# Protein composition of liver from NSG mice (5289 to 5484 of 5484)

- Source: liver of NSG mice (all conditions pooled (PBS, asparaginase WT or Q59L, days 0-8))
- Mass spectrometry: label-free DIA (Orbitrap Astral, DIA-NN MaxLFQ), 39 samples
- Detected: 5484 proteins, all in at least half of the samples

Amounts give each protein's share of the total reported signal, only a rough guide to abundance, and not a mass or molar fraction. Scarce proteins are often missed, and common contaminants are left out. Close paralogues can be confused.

- Srpk1 SRSF protein kinase 1 — 5.1 ppm, detected in 23 of 39
- Ireb2 Iron-responsive element-binding protein 2 — 5.1 ppm, detected in 27 of 39
- Cep135 Centrosomal protein of 135 kDa — 5.1 ppm, detected in 22 of 39
- Ccdc174 Coiled-coil domain-containing protein 174 — 5.1 ppm, detected in 21 of 39
- Cst6 Cystatin E/M — 5.1 ppm, detected in 23 of 39
- Sccpdh Saccharopine dehydrogenase-like oxidoreductase — 5.1 ppm, detected in 24 of 39
- Terf2ip Telomeric repeat-binding factor 2-interacting protein 1 — 5.1 ppm, detected in 27 of 39
- Cdc45 Cell division control protein 45 homolog — 5.1 ppm, detected in 20 of 39
- Eapp E2F-associated phosphoprotein — 5.1 ppm, detected in 23 of 39
- Mrm3 rRNA methyltransferase 3, mitochondrial — 5.1 ppm, detected in 24 of 39
- Fbxo30 F-box only protein 30 — 5 ppm, detected in 21 of 39
- Dtnb Dystrobrevin beta — 5 ppm, detected in 24 of 39
- Gpr89 Golgi pH regulator — 5 ppm, detected in 23 of 39
- Stmn2 Stathmin-2 — 5 ppm, detected in 20 of 39
- Ghr Growth hormone receptor — 5 ppm, detected in 20 of 39
- Polr1g DNA-directed RNA polymerase I subunit RPA34 — 5 ppm, detected in 25 of 39
- Mak16 Protein MAK16 homolog — 5 ppm, detected in 21 of 39
- Cep350 Centrosome-associated protein 350 — 5 ppm, detected in 20 of 39
- Pld1 Phospholipase D1 — 5 ppm, detected in 23 of 39
- Vps39 Vam6/Vps39-like protein — 5 ppm, detected in 22 of 39
- Xpnpep3 Xaa-Pro aminopeptidase 3 — 5 ppm, detected in 24 of 39
- Dhps Deoxyhypusine synthase — 5 ppm, detected in 20 of 39
- Helb DNA helicase B — 4.9 ppm, detected in 24 of 39
- Smpd4 Sphingomyelin phosphodiesterase 4 — 4.9 ppm, detected in 23 of 39
- Pltp Phospholipid transfer protein — 4.9 ppm, detected in 26 of 39
- Cdo1 Cysteine dioxygenase type 1 — 4.9 ppm, detected in 21 of 39
- Cbll1 E3 ubiquitin-protein ligase Hakai — 4.9 ppm, detected in 22 of 39
- Vps41 Vacuolar protein sorting-associated protein 41 homolog — 4.9 ppm, detected in 21 of 39
- Pfdn4 Prefoldin subunit 4 — 4.9 ppm, detected in 21 of 39
- Ctu2 Cytoplasmic tRNA 2-thiolation protein 2 — 4.8 ppm, detected in 28 of 39
- Cfap20 Cilia- and flagella-associated protein 20 — 4.8 ppm, detected in 22 of 39
- Mef2d Myocyte-specific enhancer factor 2D — 4.8 ppm, detected in 24 of 39
- Mphosph6 M-phase phosphoprotein 6 — 4.8 ppm, detected in 25 of 39
- Scarf2 Scavenger receptor class F member 2 — 4.8 ppm, detected in 23 of 39
- Ecd Protein ecdysoneless homolog — 4.8 ppm, detected in 24 of 39
- Ptpn21 Tyrosine-protein phosphatase non-receptor type 21 — 4.8 ppm, detected in 22 of 39
- Surf2 Surfeit locus protein 2 — 4.8 ppm, detected in 26 of 39
- Rhpn2 Rhophilin-2 — 4.8 ppm, detected in 21 of 39
- Polr2g DNA-directed RNA polymerase II subunit RPB7 — 4.8 ppm, detected in 27 of 39
- Tdrkh Tudor and KH domain-containing protein — 4.8 ppm, detected in 24 of 39
- Ptprm Receptor-type tyrosine-protein phosphatase mu — 4.7 ppm, detected in 20 of 39
- Scaf4 SR-related and CTD-associated factor 4 — 4.7 ppm, detected in 24 of 39
- Cavin3 Caveolae-associated protein 3 — 4.7 ppm, detected in 21 of 39
- Sema4b Semaphorin-4B — 4.7 ppm, detected in 21 of 39
- Tnrc6a Trinucleotide repeat-containing gene 6A protein — 4.7 ppm, detected in 24 of 39
- Mga MAX gene-associated protein — 4.7 ppm, detected in 25 of 39
- Smad5 Mothers against decapentaplegic homolog 5 — 4.7 ppm, detected in 23 of 39
- Dnajc30 DnaJ homolog subfamily C member 30, mitochondrial — 4.7 ppm, detected in 22 of 39
- Utp3 Something about silencing protein 10 — 4.7 ppm, detected in 22 of 39
- Selenot Thioredoxin reductase-like selenoprotein T — 4.7 ppm, detected in 20 of 39
- Cnot4 CCR4-NOT transcription complex subunit 4 — 4.7 ppm, detected in 23 of 39
- Parn Poly(A)-specific ribonuclease PARN — 4.7 ppm, detected in 23 of 39
- Sptlc1 Serine palmitoyltransferase 1 — 4.7 ppm, detected in 20 of 39
- Rhag Ammonium transporter Rh type A — 4.7 ppm, detected in 21 of 39
- Pi4kb Phosphatidylinositol 4-kinase beta — 4.6 ppm, detected in 20 of 39
- C1galt1 Glycoprotein-N-acetylgalactosamine 3-beta-galactosyltransferase 1 — 4.6 ppm, detected in 24 of 39
- Kptn KICSTOR complex protein kaptin — 4.6 ppm, detected in 25 of 39
- Nek3 Serine/threonine-protein kinase Nek3 — 4.6 ppm, detected in 23 of 39
- Mthfr Methylenetetrahydrofolate reductase (NADPH) — 4.6 ppm, detected in 26 of 39
- Tmem131 Transmembrane protein 131 — 4.5 ppm, detected in 23 of 39
- Apc Adenomatous polyposis coli protein — 4.5 ppm, detected in 25 of 39
- Ppp6r2 Serine/threonine-protein phosphatase 6 regulatory subunit 2 — 4.5 ppm, detected in 21 of 39
- Zbtb33 Transcriptional regulator Kaiso — 4.5 ppm, detected in 30 of 39
- Cdc23 Cell division cycle protein 23 homolog — 4.5 ppm, detected in 23 of 39
- Tpcn1 Two pore calcium channel protein 1 — 4.5 ppm, detected in 20 of 39
- Irag2 Inositol 1,4,5-triphosphate receptor associated 2 — 4.5 ppm, detected in 21 of 39
- Alpl Alkaline phosphatase, tissue-nonspecific isozyme — 4.5 ppm, detected in 20 of 39
- Ighmbp2 DNA-binding protein SMUBP-2 — 4.4 ppm, detected in 25 of 39
- Pcdhb14 Protocadherin beta-14 — 4.4 ppm, detected in 20 of 39
- Dennd4a DENN domain containing 4A — 4.4 ppm, detected in 24 of 39
- Trim26 Tripartite motif-containing protein 26 — 4.4 ppm, detected in 25 of 39
- Rreb1 Ras-responsive element-binding protein 1 — 4.4 ppm, detected in 32 of 39
- Adissp Adipose-secreted signaling protein — 4.4 ppm, detected in 23 of 39
- Sergef Secretion-regulating guanine nucleotide exchange factor — 4.4 ppm, detected in 20 of 39
- Ctcf Transcriptional repressor CTCF — 4.4 ppm, detected in 27 of 39
- Itih5 Inter-alpha-trypsin inhibitor heavy chain H5 — 4.4 ppm, detected in 21 of 39
- Entr1 Endosome-associated-trafficking regulator 1 — 4.3 ppm, detected in 25 of 39
- Prpf40b Pre-mRNA-processing factor 40 homolog B — 4.3 ppm, detected in 23 of 39
- Lbh Protein LBH — 4.3 ppm, detected in 22 of 39
- Cbfb Core-binding factor subunit beta — 4.3 ppm, detected in 22 of 39
- Sowahb Ankyrin repeat domain-containing protein SOWAHB — 4.3 ppm, detected in 21 of 39
- Fam76a Protein FAM76A — 4.3 ppm, detected in 23 of 39
- E2f4 Transcription factor E2F4 — 4.3 ppm, detected in 21 of 39
- Gtpbp6 Putative GTP-binding protein 6 — 4.3 ppm, detected in 20 of 39
- Rfx5 DNA-binding protein Rfx5 — 4.3 ppm, detected in 24 of 39
- Slc25a33 Solute carrier family 25 member 33 — 4.2 ppm, detected in 20 of 39
- Mettl9 Protein-L-histidine N-pros-methyltransferase — 4.2 ppm, detected in 20 of 39
- Mlh1 DNA mismatch repair protein Mlh1 — 4.2 ppm, detected in 21 of 39
- Pnisr Arginine/serine-rich protein PNISR — 4.2 ppm, detected in 28 of 39
- Dph2 2-(3-amino-3-carboxypropyl)histidine synthase subunit 2 — 4.1 ppm, detected in 24 of 39
- Erf ETS domain-containing transcription factor ERF — 4.1 ppm, detected in 21 of 39
- Fbxo21 F-box only protein 21 — 4.1 ppm, detected in 20 of 39
- Gkap1 G kinase-anchoring protein 1 — 4.1 ppm, detected in 28 of 39
- Sumf1 Formylglycine-generating enzyme — 4.1 ppm, detected in 23 of 39
- Hsd3b2 3 beta-hydroxysteroid dehydrogenase/Delta 5-->4-isomerase type 2 — 4.1 ppm, detected in 21 of 39
- Polr1b DNA-directed RNA polymerase I subunit RPA2 — 4.1 ppm, detected in 20 of 39
- Znhit6 Box C/D snoRNA protein 1 — 4.1 ppm, detected in 26 of 39
- Art4 Ecto-ADP-ribosyltransferase 4 — 4.1 ppm, detected in 24 of 39
- Pip5k1c Phosphatidylinositol 4-phosphate 5-kinase type-1 gamma — 4 ppm, detected in 20 of 39
- Tmem30b Cell cycle control protein 50B — 4 ppm, detected in 24 of 39
- Ncoa4 Nuclear receptor coactivator 4 — 4 ppm, detected in 21 of 39
- Vrk3 Serine/threonine-protein kinase VRK3 — 4 ppm, detected in 20 of 39
- Ptcd1 Pentatricopeptide repeat-containing protein 1, mitochondrial — 4 ppm, detected in 21 of 39
- Rbm12b2 RNA-binding protein 12B-B — 4 ppm, detected in 22 of 39
- Setd1a Histone-lysine N-methyltransferase SETD1A — 3.9 ppm, detected in 25 of 39
- Rrp7a Ribosomal RNA-processing protein 7 homolog A — 3.9 ppm, detected in 21 of 39
- Mrpl33 Large ribosomal subunit protein bL33m — 3.9 ppm, detected in 24 of 39
- Prorp Mitochondrial ribonuclease P catalytic subunit — 3.9 ppm, detected in 20 of 39
- Sun1 SUN domain-containing protein 1 — 3.9 ppm, detected in 24 of 39
- Slc17a2 Sodium-dependent phosphate transport protein 3 — 3.8 ppm, detected in 20 of 39
- Fer Tyrosine-protein kinase Fer — 3.8 ppm, detected in 22 of 39
- Trmt11 tRNA (guanine(10)-N(2))-methyltransferase TRMT11 — 3.8 ppm, detected in 25 of 39
- Prkg1 cGMP-dependent protein kinase 1 — 3.8 ppm, detected in 22 of 39
- Wdr89 WD repeat-containing protein 89 — 3.8 ppm, detected in 20 of 39
- Adam17 Disintegrin and metalloproteinase domain-containing protein 17 — 3.8 ppm, detected in 22 of 39
- Utp6 U3 small nucleolar RNA-associated protein 6 homolog — 3.8 ppm, detected in 21 of 39
- Setd2 Histone-lysine N-methyltransferase SETD2 — 3.8 ppm, detected in 23 of 39
- Abcg5 ATP-binding cassette sub-family G member 5 — 3.7 ppm, detected in 25 of 39
- Bfar Bifunctional apoptosis regulator — 3.7 ppm, detected in 20 of 39
- Nktr NK-tumor recognition protein — 3.7 ppm, detected in 21 of 39
- Braf Serine/threonine-protein kinase B-raf — 3.7 ppm, detected in 21 of 39
- Snx29 Sorting nexin-29 — 3.7 ppm, detected in 20 of 39
- Fyttd1 UAP56-interacting factor — 3.7 ppm, detected in 26 of 39
- Etnk1 Ethanolamine kinase 1 — 3.7 ppm, detected in 23 of 39
- Wdsub1 WD repeat, SAM and U-box domain-containing protein 1 — 3.6 ppm, detected in 22 of 39
- Slc30a6 Zinc transporter 6 — 3.6 ppm, detected in 20 of 39
- Vrk2 Serine/threonine-protein kinase VRK2 — 3.6 ppm, detected in 21 of 39
- Lrsam1 E3 ubiquitin-protein ligase LRSAM1 — 3.6 ppm, detected in 20 of 39
- Slc44a2 Choline transporter-like protein 2 — 3.6 ppm, detected in 20 of 39
- Pold1 DNA polymerase delta catalytic subunit — 3.6 ppm, detected in 20 of 39
- Ddx51 ATP-dependent RNA helicase DDX51 — 3.6 ppm, detected in 22 of 39
- Psmc3ip Homologous-pairing protein 2 homolog — 3.5 ppm, detected in 23 of 39
- Cwc25 Pre-mRNA-splicing factor CWC25 homolog — 3.5 ppm, detected in 20 of 39
- Sdr42e1 Short-chain dehydrogenase/reductase family 42E member 1 — 3.5 ppm, detected in 21 of 39
- Fam234b Protein FAM234B — 3.5 ppm, detected in 21 of 39
- Trim65 E3 ubiquitin-protein ligase TRIM65 — 3.5 ppm, detected in 23 of 39
- Nfrkb Nuclear factor related to kappa-B-binding protein — 3.5 ppm, detected in 22 of 39
- Tmem129 E3 ubiquitin-protein ligase TM129 — 3.5 ppm, detected in 21 of 39
- Ppp2r5e Serine/threonine-protein phosphatase 2A 56 kDa regulatory subunit epsilon isoform — 3.4 ppm, detected in 24 of 39
- Tm7sf3 Transmembrane 7 superfamily member 3 — 3.4 ppm, detected in 20 of 39
- Bach1 Transcription regulator protein BACH1 — 3.4 ppm, detected in 27 of 39
- Acnat1 Acyl-coenzyme A amino acid N-acyltransferase 1 — 3.4 ppm, detected in 25 of 39
- Ccnt2 Cyclin-T2 — 3.4 ppm, detected in 26 of 39
- Sarg Specifically androgen-regulated gene protein — 3.3 ppm, detected in 23 of 39
- Fbxl8 F-box/LRR-repeat protein 8 — 3.3 ppm, detected in 23 of 39
- Ago3 Protein argonaute-3 — 3.3 ppm, detected in 22 of 39
- Pcid2 PCI domain-containing protein 2 — 3.3 ppm, detected in 20 of 39
- Gosr2 Golgi SNAP receptor complex member 2 — 3.3 ppm, detected in 25 of 39
- Arl15 ADP-ribosylation factor-like protein 15 — 3.3 ppm, detected in 20 of 39
- Taf9b Transcription initiation factor TFIID subunit 9B — 3.3 ppm, detected in 20 of 39
- Nsun5 28S rRNA (cytosine-C(5))-methyltransferase — 3.3 ppm, detected in 25 of 39
- Pigg Phosphatidylinositol glycan anchor biosynthesis, class G — 3.2 ppm, detected in 22 of 39
- Plin5 Perilipin-5 — 3.2 ppm, detected in 21 of 39
- Casc3 Protein CASC3 — 3.2 ppm, detected in 20 of 39
- Nr2c2 Nuclear receptor subfamily 2 group C member 2 — 3.2 ppm, detected in 24 of 39
- Dgat2 Diacylglycerol O-acyltransferase 2 — 3.2 ppm, detected in 22 of 39
- Zmym4 Zinc finger MYM-type protein 4 — 3.2 ppm, detected in 21 of 39
- Gemin6 Gem-associated protein 6 — 3.1 ppm, detected in 25 of 39
- Ankrd13a Ankyrin repeat domain-containing protein 13A — 3.1 ppm, detected in 20 of 39
- Phldb3 Pleckstrin homology like domain, family B, member 3 — 3.1 ppm, detected in 24 of 39
- Ipo8 Importin-8 — 3.1 ppm, detected in 20 of 39
- Rfesd Rieske domain-containing protein — 3.1 ppm, detected in 22 of 39
- Yeats4 YEATS domain-containing protein 4 — 3 ppm, detected in 23 of 39
- Card6 Caspase recruitment domain family, member 6 — 3 ppm, detected in 23 of 39
- Asxl2 Putative Polycomb group protein ASXL2 — 3 ppm, detected in 22 of 39
- Mmtag2 Multiple myeloma tumor-associated protein 2 homolog — 3 ppm, detected in 25 of 39
- Tsfm Elongation factor Ts, mitochondrial — 3 ppm, detected in 21 of 39
- Camk1d Calcium/calmodulin-dependent protein kinase type 1D — 2.9 ppm, detected in 23 of 39
- Kat8 Histone acetyltransferase KAT8 — 2.9 ppm, detected in 24 of 39
- Zmym2 Zinc finger MYM-type protein 2 — 2.9 ppm, detected in 22 of 39
- Sh3bp5 SH3 domain-binding protein 5 — 2.9 ppm, detected in 21 of 39
- Mast4 Microtubule-associated serine/threonine-protein kinase 4 — 2.9 ppm, detected in 22 of 39
- Abcc9 ATP-binding cassette sub-family C member 9 — 2.8 ppm, detected in 20 of 39
- Gmip GEM-interacting protein — 2.8 ppm, detected in 20 of 39
- Ptprb Receptor-type tyrosine-protein phosphatase beta — 2.8 ppm, detected in 20 of 39
- Dnmbp Dynamin-binding protein — 2.8 ppm, detected in 21 of 39
- Bmp1 Bone morphogenetic protein 1 — 2.8 ppm, detected in 23 of 39
- Akap11 A kinase anchor protein 11 — 2.7 ppm, detected in 23 of 39
- Exosc1 Exosome complex component CSL4 — 2.7 ppm, detected in 24 of 39
- Mettl2 tRNA N(3)-cytidine methyltransferase METTL2 — 2.7 ppm, detected in 21 of 39
- Tsc22d2 TSC22 domain family protein 2 — 2.7 ppm, detected in 23 of 39
- Trim24 Transcription intermediary factor 1-alpha — 2.6 ppm, detected in 21 of 39
- Cdh13 Cadherin-13 — 2.6 ppm, detected in 22 of 39
- Znf771 Zinc finger protein 771 — 2.6 ppm, detected in 20 of 39
- Dennd1b DENN domain-containing protein 1B — 2.5 ppm, detected in 21 of 39
- Slc4a7 Sodium bicarbonate cotransporter 3 — 2.4 ppm, detected in 20 of 39
- Sp3 Transcription factor Sp3 — 2.4 ppm, detected in 23 of 39
- Tmub1 Transmembrane and ubiquitin-like domain-containing protein 1 — 2.4 ppm, detected in 21 of 39
- Znf652 Zinc finger protein 652 — 2.4 ppm, detected in 22 of 39
- Gmfg Glia maturation factor gamma — 2.2 ppm, detected in 21 of 39
- Rnaseh2a Ribonuclease H2 subunit A — 2.2 ppm, detected in 20 of 39
- Golt1b Vesicle transport protein GOT1B — 2.2 ppm, detected in 23 of 39
- Usp38 Ubiquitin carboxyl-terminal hydrolase 38 — 2.1 ppm, detected in 22 of 39
- Twnk Twinkle mtDNA helicase — 1.9 ppm, detected in 21 of 39
- Nucks1 Nuclear ubiquitous casein and cyclin-dependent kinase substrate 1 — 1.9 ppm, detected in 22 of 39
- Gpatch2 G patch domain-containing protein 2 — 1.7 ppm, detected in 21 of 39